Drosophila melanogaster Dmel\CG6726, N-acyl-aliphatic-L-amino acid amidohydrolase

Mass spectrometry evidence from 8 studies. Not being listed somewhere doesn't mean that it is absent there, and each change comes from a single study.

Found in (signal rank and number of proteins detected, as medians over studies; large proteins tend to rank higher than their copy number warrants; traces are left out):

- prepupa — #580 of 6900 (1 study)
- whole body — #580 of 4300 (2 studies, 510 to 650)
- larva — #1100 of 5100 (2 studies, 650 to 1600)
- flight muscle — #1500 of 2200 (1 study)
- testis — #2600 of 5700 (1 study)

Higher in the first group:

- fat body of third instar Drosophila melanogaster larvae | POLγ exonuclease-deficient mtDNA mutator vs tamas wild-type control | 1.6x (n=4)
- dissected guts of adult male Drosophila melanogaster | P. entomophila infection (6 h) vs uninfected | 2.2x (n=5)
- dissected guts of adult male Drosophila melanogaster | P. entomophila infection (16 h) vs uninfected | 2x (n=5)
- dissected guts of adult female Drosophila melanogaster | P. entomophila infection (16 h) vs uninfected | 1.9x (n=5)

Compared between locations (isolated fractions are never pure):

- Drosophila melanogaster | jump muscle vs flight muscle | 1.3x lower (n=2)